# Uncharacterized protein (OsJ_29312) in Oryza sativa [B9G3I1]

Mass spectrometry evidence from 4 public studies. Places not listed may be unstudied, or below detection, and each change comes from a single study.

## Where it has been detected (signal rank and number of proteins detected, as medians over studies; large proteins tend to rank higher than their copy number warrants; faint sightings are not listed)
• cultured cells — rank 330 of 1900 (1 study)
• seed — rank 1800 of 6000 (1 study)
• leaf — rank 2400 of 7800 (3 studies, 960 to 4900)

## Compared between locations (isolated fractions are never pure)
• seed vs leaf — Oryza sativa — 2.1-fold lower (n=3)